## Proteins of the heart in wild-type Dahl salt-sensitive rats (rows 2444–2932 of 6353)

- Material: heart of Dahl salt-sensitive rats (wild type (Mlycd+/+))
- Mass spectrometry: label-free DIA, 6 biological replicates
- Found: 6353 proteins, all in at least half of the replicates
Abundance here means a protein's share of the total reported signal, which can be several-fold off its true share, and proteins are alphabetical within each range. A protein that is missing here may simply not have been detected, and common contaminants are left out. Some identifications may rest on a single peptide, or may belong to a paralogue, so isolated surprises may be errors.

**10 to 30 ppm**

| symbol | name |
| --- | --- |
| A0A0G2JY11 | Tetraspanin |
| A0A0G2KA82 | Synaptophysin-like 1 |
| A0A8I5YCC9 | Integrin subunit alpha 5 |
| A0A8I5ZJM6 | Ig-like domain-containing protein |
| A0A8I5ZLU0 | Ig-like domain-containing protein |
| A0A8I5ZMT9 | Peptidyl-prolyl cis-trans isomerase |
| A0A8I5ZN24 | Dehydrogenase/reductase 7 |
| A0A8I5ZZ89 | Elongator complex protein 3 |
| A0A8I6A5U2 | DnaJ heat shock protein family (Hsp40) member B2 |
| A0A8I6A880 | Plakophilin 4 |
| A0A8I6ACW6 | T-complex protein 1 subunit eta |
| A0A8I6AD89 | Ig-like domain-containing protein |
| A0A8I6AFY4 | Nuclear factor 1 |
| A0A8I6AH33 | Mitochondrial ribosomal protein S11 |
| A0A8I6AIV4 | Dynactin 3-like 1 |
| A0A8I6AW91 | Signal recognition particle subunit SRP72 |
| A0A8I6GK92 | 60S ribosomal protein L13a |
| A0A8J8XB26 | Serine and arginine rich splicing factor 10 |
| A0A8J8YPS9 | RT1 class I, locus CE16 |
| AABR07034729.1 | Ig-like domain-containing protein |
| AABR07044714.1 | Flavodoxin-like fold domain-containing protein |
| Aars2 | Alanine--tRNA ligase, mitochondrial |
| Abcd3 | ATP-binding cassette sub-family D member 3 |
| Abhd18 | Protein ABHD18 |
| Ablim3 | Actin binding LIM protein family, member 3 |
| Abraxas2 | Abraxas 2, BRISC complex subunit |
| Acaca | Acetyl-CoA carboxylase 1 |
| Acly | ATP-citrate synthase |
| Actl6a | Actin-like 6A |
| Actr10 | Actin related protein 10 |
| Adck1 | AarF domain containing kinase 1 |
| Adi1 | Acireductone dioxygenase |
| Adipoq | 30 kDa adipocyte complement-related protein |
| Adprh | ADP-ribosylhydrolase ARH1 |
| Adss2 | Adenylosuccinate synthetase isozyme 2 |
| Afg3l1 | AFG3(ATPase family gene 3)-like 1 (S. cerevisiae) |
| Agfg2 | ArfGAP with FG repeats 2 |
| Akt1 | RAC-alpha serine/threonine-protein kinase |
| Akt2 | RAC-beta serine/threonine-protein kinase |
| Anp32e | Acidic leucine-rich nuclear phosphoprotein 32 family member E |
| Ap1g1 | AP-1 complex subunit gamma |
| Ap3d1 | Adaptor related protein complex 3 subunit delta 1 |
| Apoc4 | Apolipoprotein C-IV |
| Araf | Serine/threonine-protein kinase A-Raf |
| Arf5 | ADP-ribosylation factor 5 |
| Arhgap18 | Rho GTPase activating protein 18 |
| Arhgap21 | Rho GTPase activating protein 21 |
| Arhgef12 | Rho guanine nucleotide exchange factor 12 |
| Arl1 | ADP-ribosylation factor-like protein 1 |
| Arl8a | ADP-ribosylation factor like GTPase 8A |
| Arpin | Arpin |
| Arsa | Arylsulfatase A |
| Arsb | Arylsulfatase B |
| As3mt | Arsenite methyltransferase |
| Asap2 | ArfGAP with SH3 domain, ankyrin repeat and PH domain 2 |
| Atg12 | Ubiquitin-like protein ATG12 |
| Atp1b3 | Sodium/potassium-transporting ATPase subunit beta-3 |
| Atp2b1 | Plasma membrane calcium-transporting ATPase 1 |
| Atp6v0a1 | V-type proton ATPase 116 kDa subunit a 1 |
| Atpaf2 | ATP synthase mitochondrial F1 complex assembly factor 2 |
| B1H282 | Collagen beta(1-O)galactosyltransferase 1 |
| B2GV62 | Mitochondrial ribosomal protein L20 |
| B2RYN3 | Eukaryotic translation elongation factor 1 epsilon 1 |
| B2RYV0 | DnaJ (Hsp40) homolog, subfamily C, member 30 |
| B2RZ74 | U1 small nuclear ribonucleoprotein 70 kDa |
| B5DEY5 | THO complex 3 |
| B5DF57 | protein-glutamine gamma-glutamyltransferase |
| B5DF58 | Eukaryotic translation initiation factor 4E family member 3 |
| Bhmt | Betaine--homocysteine S-methyltransferase 1 |
| Bicd2 | BICD cargo adaptor 2 |
| Bin2 | Bridging integrator 2 |
| Bles03 | UPF0696 protein C11orf68 homolog |
| Brox | BRO1 domain-containing protein BROX |
| Bst1 | ADP-ribosyl cyclase/cyclic ADP-ribose hydrolase 2 |
| Btnl9 | Butyrophilin-like 9 |
| C1h11orf58 | Small acidic protein |
| C1qc | Complement C1q subcomponent subunit C |
| C8a | Complement C8 alpha chain |
| Calr4 | Calreticulin |
| Card19 | Caspase recruitment domain family, member 19 |
| Cav2 | Caveolin-2 |
| Cc2d1a | Coiled-coil and C2 domain-containing protein 1A |
| Ccdc124 | Coiled-coil domain containing 124 |
| Ccdc127 | Coiled-coil domain-containing protein 127 |
| Ccdc43 | Coiled-coil domain-containing protein 43 |
| Ccs | Copper chaperone for superoxide dismutase |
| Cdipt | CDP-diacylglycerol--inositol 3-phosphatidyltransferase |
| Cdkn1b | Cyclin dependent kinase inhibitor |
| Celf2 | CUGBP Elav-like family member 2 |
| Chd5 | Chromodomain-helicase-DNA-binding protein 5 |
| Cherp | Calcium homeostasis endoplasmic reticulum protein |
| Chmp1b2 | Similar to RIKEN cDNA 2610002M06 |
| Clic5 | Chloride intracellular channel protein 5 |
| Clk2 | Secretory carrier-associated membrane protein |
| Cmas | N-acylneuraminate cytidylyltransferase |
| Cmpk2 | Cytidine/uridine monophosphate kinase 2 |
| Cope | Coatomer subunit epsilon |
| Coq4 | Ubiquinone biosynthesis protein COQ4 homolog, mitochondrial |
| Cox19 | Cytochrome c oxidase assembly factor COX19 |
| Cox20 | Cytochrome c oxidase assembly protein COX20, mitochondrial |
| Cpn1 | Carboxypeptidase N catalytic chain |
| Cpped1 | Serine/threonine-protein phosphatase CPPED1 |
| Cps1 | Carbamoyl-phosphate synthase [ammonia], mitochondrial |
| Cpsf6 | Cleavage and polyadenylation specificity factor subunit 6 |
| Cr1l | Complement component receptor 1-like protein |
| Creld1 | Protein disulfide isomerase Creld1 |
| Crybg3 | Crystallin beta-gamma domain containing 3 |
| Csdc2 | Cold shock domain-containing protein C2 |
| Ctla2a | Cytotoxic T lymphocyte-associated protein 2 alpha |
| Ctps1 | CTP synthase |
| Ctsb | Cathepsin B |
| Ctsz | Cathepsin Z |
| Cuta | Protein CutA |
| D3ZEH6 | Nudix hydrolase 8 |
| D4A2C6 | U6 snRNA-associated Sm-like protein LSm4 |
| Daam1 | Dishevelled associated activator of morphogenesis 1 |
| Dab2 | Disabled homolog 2 |
| Dbn1 | Drebrin |
| Dcaf11 | DDB1- and CUL4-associated factor 11 |
| Dcps | m7GpppX diphosphatase |
| Ddx23 | RNA helicase |
| Ddx42 | RNA helicase |
| Ddx46 | Probable ATP-dependent RNA helicase DDX46 |
| Dffa | DNA fragmentation factor subunit alpha |
| Dip2a | Disco-interacting protein 2 homolog A |
| Dis3l2 | DIS3-like exonuclease 2 |
| Dlg4 | Disks large homolog 4 |
| Dnajb5 | DnaJ heat shock protein family (Hsp40) member B5 |
| Dnajc3 | DnaJ homolog subfamily C member 3 |
| Dnph1 | 5-hydroxymethyl-dUMP N-hydrolase |
| Dtd1 | D-aminoacyl-tRNA deacylase |
| Dut | Deoxyuridine 5'-triphosphate nucleotidohydrolase |
| Dync1li2 | Cytoplasmic dynein 1 light intermediate chain 2 |
| Echdc1 | Ethylmalonyl-CoA decarboxylase |
| Edc4 | Enhancer of mRNA-decapping protein 4 |
| Eefsec | Eukaryotic elongation factor, selenocysteine-tRNA-specific |
| Eepd1 | Endonuclease/exonuclease/phosphatase family domain-containing protein 1 |
| Efl1 | Elongation factor like GTPase 1 |
| Efnb3 | Ephrin B3 |
| Efr3a | EFR3 homolog A |
| Eif1ax | Eukaryotic translation initiation factor 4C |
| Eif2ak2 | Interferon-induced, double-stranded RNA-activated protein kinase |
| Eif2b5 | Translation initiation factor eIF2B subunit epsilon |
| Eif2s3 | Eukaryotic translation initiation factor 2 subunit 3, X-linked |
| Eif4a3 | Eukaryotic initiation factor 4A-III |
| Eif4g3 | Eukaryotic translation initiation factor 4 gamma, 3 |
| Eif5b | Eukaryotic translation initiation factor 5B |
| Eln | Elastin |
| Emb | Embigin |
| Emc4 | ER membrane protein complex subunit 4 |
| Emilin1 | Elastin microfibril interfacer 1 |
| Eng | Endoglin |
| Enpep | Glutamyl aminopeptidase |
| ENSRNOG00000070329 | Perilipin |
| Eny2 | Transcription and mRNA export factor ENY2 |
| Epb41l1 | Band 4.1-like protein 1 |
| Ephx1 | Epoxide hydrolase 1 |
| Eppk1 | Epiplakin 1 |
| Ero1a | ERO1-like protein alpha |
| Ewsr1 | EWS RNA-binding protein 1 |
| F10 | Coagulation factor X |
| F12 | Coagulation factor XII |
| F13a1 | Coagulation factor XIII A chain |
| F1M5J8 | Ig-like domain-containing protein |
| F7F875 | SRP receptor subunit alpha |
| Faf2 | FAS-associated factor 2 |
| Fam114a1 | Family with sequence similarity 114, member A1 |
| Fam98a | Protein FAM98A |
| Fbp1 | Fructose-1,6-bisphosphatase 1 |
| Fbxo6 | F-box only protein 6 |
| Fcn1 | Ficolin-1 |
| Fdps | Farnesyl pyrophosphate synthase |
| Fkbp9 | Peptidyl-prolyl cis-trans isomerase FKBP9 |
| Fnbp1 | Formin-binding protein 1 |
| Fsd1l | Fibronectin type III and SPRY domain containing 1-like |
| Fubp3 | Far upstream element binding protein 3 |
| Fyn | Tyrosine-protein kinase Fyn |
| G3V965 | 1-acylglycerol-3-phosphate O-acyltransferase 5 |
| Gapvd1 | GTPase activating protein and VPS9 domains 1 |
| Gatad2b | GATA zinc finger domain containing 2B |
| Gdpd1 | Lysophospholipase D GDPD1 |
| Gfer | FAD-linked sulfhydryl oxidase ALR |
| Gfm2 | Ribosome-releasing factor 2, mitochondrial |
| Gga1 | Golgi associated, gamma adaptin ear containing, ARF binding protein 1 |
| Ggt1 | Glutathione hydrolase 1 proenzyme |
| Git2 | ARF GTPase-activating protein GIT2 |
| Glb1 | Beta-galactosidase |
| Glg1 | Golgi apparatus protein 1 |
| Glrx2 | Glutaredoxin-2, mitochondrial |
| Gna13 | Guanine nucleotide-binding protein subunit alpha-13 |
| Gng11 | Guanine nucleotide-binding protein G(I)/G(S)/G(O) subunit gamma-11 |
| Gns | N-acetylglucosamine-6-sulfatase |
| Golga4 | Golgin subfamily A member 4 |
| Golph3 | Golgi phosphoprotein 3 |
| Gpat3 | Glycerol-3-phosphate acyltransferase 3 |
| Gramd4 | GRAM domain containing 4 |
| Gspt2 | G1 to S phase transition 2 |
| Gss | Glutathione synthetase |
| Gstm5 | Glutathione S-transferase Mu 5 |
| Hax1 | HCLS1-associated protein X-1 |
| Hdac2 | Histone deacetylase 2 |
| Hddc3 | HD domain containing 3 |
| Hdhd5 | Haloacid dehalogenase like hydrolase domain containing 5 |
| Hint3 | Adenosine 5'-monophosphoramidase HINT3 |
| Hip1 | Huntingtin interacting protein 1 |
| Hm13 | Histocompatibility 13 (Predicted), isoform CRA_b |
| Hnrnpul2 | Heterogeneous nuclear ribonucleoprotein U-like 2 |
| Homer3 | Homer protein homolog 3 |
| Hpca | Neuron-specific calcium-binding protein hippocalcin |
| Hpcal1 | Hippocalcin-like protein 1 |
| Igkv2-112l2 | Similar to immunoglobulin kappa-chain VK-1 |
| Ilf2 | Interleukin enhancer-binding factor 2 |
| Isyna1 | Inositol-3-phosphate synthase 1 |
| Itgb1bp2 | Integrin beta 1 binding protein 2 (Predicted) |
| Itih5 | Inter-alpha-trypsin inhibitor heavy chain 5 |
| Itm2c | Integral membrane protein 2C |
| Itsn2 | Intersectin 2 |
| Jam2 | Junctional adhesion molecule 2 |
| Kif3a | Kinesin-like protein |
| Klc2 | Kinesin light chain |
| Lactb | Lactamase, beta |
| Lag3 | Lymphocyte activation gene 3 protein |
| Lbr | Delta(14)-sterol reductase LBR |
| Lclat1 | Lysocardiolipin acyltransferase 1 |
| Lgals3 | Galectin-3 |
| Lias | Lipoyl synthase, mitochondrial |
| Lims1 | LIM and senescent cell antigen-like-containing domain protein |
| Lipe | Hormone-sensitive lipase |
| Lipt1 | Lipoyltransferase 1 |
| LOC100361259 | 60S ribosomal protein L13 |
| Lsm7 | LSM7 homolog, U6 small nuclear RNA and mRNA degradation associated |
| Lta4h | Leukotriene A-4 hydrolase |
| Lyn | Tyrosine-protein kinase Lyn |
| Lyrm2 | LYR motif-containing protein 2 |
| M0RDC2 | RIKEN cDNA 2310039H08 gene |
| Magi1 | Membrane-associated guanylate kinase, WW and PDZ domain-containing protein 1 |
| Magoh | Protein mago nashi homolog |
| Man2c1 | Alpha-mannosidase 2C1 |
| Map2k3 | Mitogen activated protein kinase kinase 3 |
| Mapk8 | Mitogen-activated protein kinase 8 |
| Mapk8ip3 | C-Jun-amino-terminal kinase-interacting protein 3 |
| Mark2 | Serine/threonine-protein kinase MARK2 |
| Mbl1 | Mannose-binding protein A |
| Mcfd2 | Multiple coagulation factor deficiency protein 2 homolog |
| Metap1d | Methionine aminopeptidase |
| Mia2 | MIA SH3 domain ER export factor 2 |
| Micall1 | MICAL-like protein 1 |
| Minpp1 | Multiple inositol polyphosphate phosphatase 1 |
| Mlec | Malectin |
| Mnda | Interferon activated gene 204 |
| Mob1a | MOB kinase activator 1A |
| Mocs1 | Molybdenum cofactor synthesis 1 |
| Mogs | Mannosyl-oligosaccharide glucosidase |
| Mpp7 | MAGUK p55 subfamily member 7 |
| Mri1 | Methylthioribose-1-phosphate isomerase |
| Mrpl19 | Mitochondrial ribosomal protein L19 |
| Mrpl30 | Large ribosomal subunit protein uL30m |
| Mrpl34 | 39S ribosomal protein L34, mitochondrial |
| Mrpl51 | 39S ribosomal protein L51, mitochondrial |
| Mrps12 | Mitochondrial ribosomal protein S12 |
| Mrps24 | Mitochondrial ribosomal protein S24 |
| Mta1 | Metastasis-associated protein MTA1 |
| Mta2 | Metastasis associated 1 family, member 2 |
| Mtap | S-methyl-5'-thioadenosine phosphorylase |
| Mterf2 | Transcription termination factor 2, mitochondrial |
| Mtif3 | Mitochondrial translational initiation factor 3 |
| Mtor | Serine/threonine-protein kinase mTOR |
| Mtpn | Myotrophin |
| Mtrf1l | Peptide chain release factor 1-like, mitochondrial |
| Mtrfr | Mitochondrial translation release factor in rescue |
| Mvk | Mevalonate kinase |
| Mydgf | Myeloid-derived growth factor |
| Myg1 | MYG1 exonuclease |
| Naa30 | N(alpha)-acetyltransferase 30, NatC catalytic subunit |
| Nae1 | NEDD8-activating enzyme E1 regulatory subunit |
| Nap1l1 | Nucleosome assembly protein 1-like 1 |
| Nars2 | asparagine--tRNA ligase |
| Nasp | Nuclear autoantigenic sperm protein |
| Nckap1 | Nck-associated protein 1 |
| Ncln | BOS complex subunit NCLN |
| Ndufaf6 | NADH dehydrogenase (ubiquinone) complex I, assembly factor 6 |
| Nedd4l | HECT-type E3 ubiquitin transferase |
| Nes | Nestin |
| Nit1 | Deaminated glutathione amidase |
| Nmd3 | 60S ribosomal export protein NMD3 |
| Nme3 | Nucleoside diphosphate kinase |
| Nmral1 | NmrA-like family domain-containing protein 1 |
| Nploc4 | Nuclear protein localization protein 4 homolog |
| Nrdc | Nardilysin |
| Nt5c3b | 7-methylguanosine phosphate-specific 5'-nucleotidase |
| Ntmt1 | N-terminal Xaa-Pro-Lys N-methyltransferase 1 |
| Nudcd3 | NudC domain containing 3 |
| Nudt4 | Diphosphoinositol polyphosphate phosphohydrolase 2 |
| Numb | Protein numb homolog |
| Nup205 | Nucleoporin 205 |
| Nup214 | Nucleoporin 214 |
| Nup98 | Nuclear pore complex protein Nup98-Nup96 |
| Oga | Protein O-GlcNAcase |
| Otud4 | ubiquitinyl hydrolase 1 |
| Otud7b | ubiquitinyl hydrolase 1 |
| Oxld1 | Oxidoreductase-like domain containing 1 |
| Oxr1 | Oxidation resistance protein 1 |
| P4ha1 | Prolyl 4-hydroxylase subunit alpha-1 |
| Pabpn1 | Poly(A) binding protein, nuclear 1 |
| Pacs1 | Phosphofurin acidic cluster sorting protein 1 |
| Palm | Paralemmin-1 |
| Pals2 | Membrane palmitoylated protein 6 |
| Papln | Papilin, proteoglycan-like sulfated glycoprotein |
| Parva | Alpha-parvin |
| Pcbd1 | Pterin-4-alpha-carbinolamine dehydratase |
| Pcdh1 | Protocadherin 1 |
| Pck2 | phosphoenolpyruvate carboxykinase (GTP) |
| Pcmtd1 | Protein-L-isoaspartate (D-aspartate) O-methyltransferase domain containing 1 |
| Pcna | Proliferating cell nuclear antigen |
| Pgam5 | Serine/threonine-protein phosphatase PGAM5, mitochondrial |
| Pgm3 | Phosphoacetylglucosamine mutase |
| Phip | Pleckstrin homology domain interacting protein |
| Pi4k2a | Phosphatidylinositol 4-kinase type 2-alpha |
| Pigw | Glucosaminyl-phosphatidylinositol-acyltransferase PIGW |
| Pir | Pirin |
| Pkn1 | Serine/threonine-protein kinase N1 |
| Plcb4 | 1-phosphatidylinositol 4,5-bisphosphate phosphodiesterase beta-4 |
| Plcg1 | 1-phosphatidylinositol 4,5-bisphosphate phosphodiesterase gamma-1 |
| Plekha6 | Pleckstrin homology domain containing A6 |
| Plpp7 | Inactive phospholipid phosphatase 7 |
| Plscr3 | Phospholipid scramblase 3 |
| Plxnb2 | Plexin B2 |
| Poglut3 | Protein O-glucosyltransferase 3 |
| Ppcs | Phosphopantothenoylcysteine synthetase |
| Ppfibp2 | PPFIA binding protein 2 |
| Ppip5k2 | Inositol hexakisphosphate and diphosphoinositol-pentakisphosphate kinase |
| Ppm1g | Protein phosphatase 1G |
| Ppme1 | Protein phosphatase methylesterase 1 |
| Ppp1r14b | Protein phosphatase 1 regulatory subunit 14B |
| Praf2 | PRA1 family protein |
| Prdx4 | Peroxiredoxin-4 |
| Prorp | Mitochondrial ribonuclease P catalytic subunit |
| Prps1l3 | ribose-phosphate diphosphokinase |
| Prpsap1 | Phosphoribosyl pyrophosphate synthase-associated protein 1 |
| Prrc2a | Protein PRRC2A |
| Prrc2c | Proline-rich coiled-coil 2C |
| Prune1 | Exopolyphosphatase PRUNE1 |
| Psmf1 | Proteasome inhibitor PI31 subunit |
| Ptk2 | Focal adhesion kinase 1 |
| Ptp4a2 | Protein tyrosine phosphatase type IVA 2 |
| Ptprm | protein-tyrosine-phosphatase |
| Q4KLH7 | RAD21 cohesin complex component |
| Q5M9F6 | 5-formyltetrahydrofolate cyclo-ligase |
| Q5RJK6 | Inositol polyphosphate-1-phosphatase |
| Q6AYF8 |  |
| Rab3a | Ras-related protein Rab-3A |
| Rab5a | Ras-related protein Rab-5A |
| Rabggtb | Geranylgeranyl transferase type-2 subunit beta |
| Rabif | Guanine nucleotide exchange factor MSS4 |
| Rap1gds1 | Rap1 GTPase-GDP dissociation stimulator 1 |
| Raph1 | Ras association (RalGDS/AF-6) and pleckstrin homology domains 1 |
| Rcc1 | LOC682908 protein |
| Retsat | All-trans-retinol 13,14-reductase |
| Rgcc | Regulator of cell cycle RGCC |
| RGD1559575 | Similar to novel protein |
| Rheb | GTP-binding protein Rheb |
| Ric8a | Chaperone Ric-8A |
| Rnmt | mRNA cap guanine-N(7) methyltransferase |
| Rnps1 | RNA-binding protein with serine-rich domain 1 |
| Rpl26-ps9 | KOW domain-containing protein |
| Rps27l | Small ribosomal subunit protein eS27-like |
| Rps5 | Small ribosomal subunit protein uS7 |
| Rrad | GTP-binding protein RAD |
| Rragc | Ras-related GTP-binding protein |
| Rrm1 | Ribonucleoside-diphosphate reductase |
| Rtraf | RNA transcription, translation and transport factor protein |
| Rwdd4 | RWD domain-containing protein 4 |
| S100a11 | Protein S100-A11 |
| Samhd1 | Deoxynucleoside triphosphate triphosphohydrolase SAMHD1 |
| Sart3 | Spliceosome associated factor 3, U4/U6 recycling protein |
| Scamp4 | Secretory carrier-associated membrane protein 4 |
| Sdcbp | Syntenin-1 |
| Sdhaf1 | Succinate dehydrogenase assembly factor 1, mitochondrial |
| Sec11a | Signal peptidase complex catalytic subunit SEC11A |
| Sec16a | Protein transport protein sec16 |
| Sec24b | SEC24 homolog B, COPII coat complex component |
| Selenom | Selenoprotein M |
| Sf3a1 | Splicing factor 3a, subunit 1 |
| Sf3a3 | Splicing factor 3a, subunit 3 |
| Sfxn1 | Sideroflexin-1 |
| Shank3 | SH3 and multiple ankyrin repeat domains protein 3 |
| Skic3 | Tetratricopeptide repeat domain 37 |
| Skic8 | Superkiller complex protein 8 |
| Slc12a2 | Solute carrier family 12 member 2 |
| Slc20a2 | Sodium-dependent phosphate transporter 2 |
| Slc25a10 | Mitochondrial dicarboxylate carrier |
| Slc25a15 | Mitochondrial ornithine transporter 1 |
| Slc25a51 | Mitochondrial nicotinamide adenine dinucleotide transporter SLC25A51 |
| Slc28a2 | Sodium/nucleoside cotransporter 2 |
| Slc30a9 | Zinc transporter 9 |
| Smarca5 | SWI/SNF related, matrix associated, actin dependent regulator of chromatin, subfamily a, member 5 |
| Smarcc1 | SWI/SNF related, matrix associated, actin dependent regulator of chromatin, subfamily c, member 1 |
| Smc3 | Structural maintenance of chromosomes protein 3 |
| Smim20 | Small integral membrane protein 20 |
| Smim5 | RCG35513, isoform CRA_a |
| Smndc1 | Survival of motor neuron-related-splicing factor 30 |
| Smurf1 | E3 ubiquitin-protein ligase |
| Snap23 | Synaptosomal-associated protein 23 |
| Snx1 | Sorting nexin-1 |
| Snx17 | Sorting nexin-17 |
| Snx18 | Sorting nexin |
| Snx6 | Sorting nexin |
| Snx9 | Sorting nexin 9 |
| Sqor | Sqrdl protein |
| Stambp | STAM-binding protein |
| Stt3b | dolichyl-diphosphooligosaccharide--protein glycotransferase |
| Stx16 | Syntaxin 16 |
| Stx8 | Syntaxin-8 |
| Stxbp1 | Syntaxin-binding protein 1 |
| Styxl2 | Dual specificity phosphatase 27, atypical |
| Sugp2 | SURP and G patch domain containing 2 |
| Syngr2 | Synaptogyrin-2 |
| Szrd1 | SUZ RNA-binding domain-containing |
| Tap2 | Antigen peptide transporter 2 |
| Tars3 | threonine--tRNA ligase |
| Tatdn1 | TatD DNase domain containing 1 |
| Tbc1d4 | TBC1 domain family, member 4 |
| Tbcb | RCG53953, isoform CRA_a |
| Tbce | Tubulin-specific chaperone E |
| Tbk1 | Similar to TANK-binding kinase 1 |
| Tecr | Very-long-chain enoyl-CoA reductase |
| Tefm | Transcription elongation factor, mitochondrial |
| Thbs1 | Thrombospondin 1 |
| Thnsl2 | Threonine synthase-like 2 |
| Thoc2 | THO complex subunit 2 |
| Thrap3 | Thyroid hormone receptor-associated protein 3 |
| Tigar | TP53 induced glycolysis regulatory phosphatase |
| Timm17a | Mitochondrial import inner membrane translocase subunit Tim17-A |
| Tinagl1 | Tubulointerstitial nephritis antigen-like |
| Tm9sf4 | Transmembrane 9 superfamily member 4 |
| Tmco1 | Calcium load-activated calcium channel |
| Tmem245 | Transmembrane protein 245 |
| Tmt1a | Methyltransferase like 7A |
| Tomm20 | Mitochondrial import receptor subunit TOM20 homolog |
| Top1 | DNA topoisomerase 1 |
| Tor1aip1 | Torsin-1A-interacting protein 1 |
| Tpr | Nucleoprotein TPR |
| Trabd | Similar to RIKEN cDNA 5730502D15 gene (Predicted) |
| Trafd1 | TRAF-type zinc finger domain-containing protein 1 |
| Trappc8 | Trafficking protein particle complex subunit 8 |
| Trappc9 | Trafficking protein particle complex subunit 9 |
| Triap1 | TP53 regulated inhibitor of apoptosis 1 |
| Trim54 | Tripartite motif-containing protein 54 |
| Triobp | TRIO and F-actin binding protein |
| Trmu | Mitochondrial tRNA-specific 2-thiouridylase 1 |
| Tubb2b | Tubulin beta-2B chain |
| Tubb3 | Tubulin beta-3 chain |
| Uap1 | UDP-N-acetylglucosamine pyrophosphorylase 1 |
| Uba2 | SUMO-activating enzyme subunit 2 |
| Ube2d1 | Ubiquitin-conjugating enzyme E2 D1 |
| Ube2h | Ubiquitin-conjugating enzyme E2H |
| Ube3a | Ubiquitin-protein ligase E3A |
| Ubtf | Nucleolar transcription factor 1 |
| Ubxn4 | UBX domain-containing protein 4 |
| Ufl1 | E3 UFM1-protein ligase 1 |
| Usp15 | Ubiquitin carboxyl-terminal hydrolase 15 |
| Usp19 | Ubiquitin carboxyl-terminal hydrolase 19 |
| Usp2 | Ubiquitin carboxyl-terminal hydrolase 2 |
| Usp24 | Ubiquitin specific peptidase 24 |
| Usp7 | Ubiquitin carboxyl-terminal hydrolase 7 |
| Vamp8 | Vesicle-associated membrane protein 8 |
| Vps11 | Vacuolar protein sorting-associated protein 11 homolog |
| Vps13c | Vacuolar protein sorting 13 homolog C |
| Vps45 | Vacuolar protein sorting-associated protein 45 |
| Vps4a | Vacuolar protein sorting-associated protein 4A |
| Vti1b | Vesicle transport through interaction with t-SNAREs homolog 1B |
| Vwf | von Willebrand factor |
| Wbp11 | WW domain-binding protein 11 |
| Wbp2 | WW domain-binding protein 2 |
| Wdr37 | WD repeat domain 37 |
| Wipi1 | WD repeat domain, phosphoinositide interacting 1 |
| Xpnpep2 | Xaa-Pro aminopeptidase 2 |
| Xpnpep3 | Xaa-Pro aminopeptidase 3 |
| Xpo1 | Exportin-1 |
| Yes1 | Tyrosine-protein kinase Yes |
| Yif1a | Protein YIF1 |
| Yif1b | Protein YIF1B |
| Yme1l1 | ATP-dependent zinc metalloprotease YME1L1 |
| Ythdf3 | YTH N(6)-methyladenosine RNA binding protein 3 |
| Zbtb8os | Protein archease |
| Zfpl1 | Zinc finger protein-like 1 |
| Zmpste24 | CAAX prenyl protease |
| Znrd2 | Mammary tumor virus receptor 2, isoform CRA_a |
| Zyg11b | Zyg-11 family member B, cell cycle regulator |